**TG 16:0_36:4**

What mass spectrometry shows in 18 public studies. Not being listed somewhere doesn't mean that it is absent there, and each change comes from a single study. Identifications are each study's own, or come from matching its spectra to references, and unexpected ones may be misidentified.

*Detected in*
* blood plasma (Homo sapiens): 4 studies
* liver (Mus musculus): 2 studies
* blood serum (Bos taurus): 1 study
* blood serum (Homo sapiens): 1 study
* adipose stem cells (Homo sapiens): 1 study
* umbilical cord blood plasma (Homo sapiens): 1 study
* MCF-7 cells (Homo sapiens): 1 study
* T-47D cells (Homo sapiens): 1 study
* feces (Homo sapiens): 1 study
* A549 cells (Homo sapiens): 1 study
* bone marrow-derived macrophages (Mus musculus): 1 study
* liver tumor (Mus musculus): 1 study
* blood plasma (Mus musculus): 1 study
* white adipose tissue (Myotis lucifugus): 1 study
* liver (Rattus norvegicus): 1 study

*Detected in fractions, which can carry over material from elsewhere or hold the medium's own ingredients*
* SH-SY5Y cells, endolysosomes (Homo sapiens): 1 study

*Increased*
* long-chain triglyceride ketogenic diet vs control diet, in plasma of mice bearing A375 human melanoma xenografts: 3.1-fold (n=11)
* LCT-MCT ketogenic diet vs control diet, in plasma of mice bearing A375 human melanoma xenografts: 2.7-fold (n=10)
* long-chain triglyceride ketogenic diet vs control diet, in plasma of mice bearing WM3000 human melanoma xenografts: 4.8-fold (n=12)
* LCT-MCT ketogenic diet vs control diet, in plasma of mice bearing WM3000 human melanoma xenografts: 3.9-fold (n=12)
* acetylated LDL preload vs untreated, in bone marrow-derived macrophages from male C57BL/6J mice: 92-fold (n=4)
* TLR3 ligand (48 h) vs untreated, in bone marrow-derived macrophages from male C57BL/6J mice: 23-fold (n=4)
* TLR4 ligand (48 h) vs untreated, in bone marrow-derived macrophages from male C57BL/6J mice: 61-fold (n=4)
* TLR7 ligand (48 h) vs untreated, in bone marrow-derived macrophages from male C57BL/6J mice: 2.5-fold (n=4); this study has 6 more such comparisons
* TLR2 ligand (24 h) vs untreated, in bone marrow-derived macrophages differentiated in culture from C57BL/6J mice: 1.6-fold (n=4)
* TLR3 ligand (24 h) vs untreated, in bone marrow-derived macrophages differentiated in culture from C57BL/6J mice: 2.7-fold (n=4)
* TLR4 ligand (24 h) vs untreated, in bone marrow-derived macrophages differentiated in culture from C57BL/6J mice: 2.6-fold (n=4)
* TLR7 ligand (24 h) vs untreated, in bone marrow-derived macrophages differentiated in culture from C57BL/6J mice: 1.7-fold (n=4); this study has 6 more such comparisons
* TLR2 ligand (48 h) vs untreated, in bone marrow-derived macrophages from C57BL/6J mice: 2.3-fold (n=4)
* TLR3 ligand (48 h) vs untreated, in bone marrow-derived macrophages from C57BL/6J mice: 31-fold (n=4)
* TLR4 ligand (48 h) vs untreated, in bone marrow-derived macrophages from C57BL/6J mice: 29-fold (n=4)
* TLR7 ligand (48 h) vs untreated, in bone marrow-derived macrophages from C57BL/6J mice: 12-fold (n=4); this study has 2 more such comparisons
* interferon-beta vs untreated, in bone marrow-derived macrophages from C57BL/6J mice, wild-type: 2.2-fold (n=4)
* interferon-gamma vs untreated, in bone marrow-derived macrophages from C57BL/6J mice, wild-type: 2.2-fold (n=4)
* TLR3 ligand vs untreated, in bone marrow-derived macrophages from C57BL/6J mice, wild-type: 11-fold (n=4)
* TLR4 ligand vs untreated, in bone marrow-derived macrophages from C57BL/6J mice, wild-type: 7-fold (n=4); this study has 2 more such comparisons
* high fat diet vs control diet, both PBS injected, in liver of adult male C57BL/6N mice: 3.6-fold (n=4)
* giredestrant (7 days) vs DMSO, in human MCF-7 breast cancer cells: 2.4-fold (n=4)
* giredestrant (14 days) vs DMSO, in human MCF-7 breast cancer cells: 2-fold (n=4)
* giredestrant (1 nM, 7 days) vs DMSO, in human MCF-7 breast cancer cells: 2.6-fold (n=4)
* palbociclib (200 nM, 7 days) vs DMSO, in human MCF-7 breast cancer cells: 1.8-fold (n=4)
* giredestrant plus palbociclib (7 days) vs DMSO, in human MCF-7 breast cancer cells: 6.3-fold (n=4)
* giredestrant (1 nM, 7 days) vs DMSO, in human T-47D breast cancer cells: 1.8-fold (n=4)
* giredestrant plus palbociclib (7 days) vs DMSO, in human T-47D breast cancer cells: 2.3-fold (n=4)